APZ42_032612 – 3,2-trans-enoyl-CoA isomerase in Daphnia magna

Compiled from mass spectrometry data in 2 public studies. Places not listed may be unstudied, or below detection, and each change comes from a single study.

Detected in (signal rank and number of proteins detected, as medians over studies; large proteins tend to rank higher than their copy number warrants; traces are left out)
• whole body | #1200 of 4400 (1 study)
• gut | #1300 of 5000 (1 study)
• whole organism | #1500 of 2300 (1 study)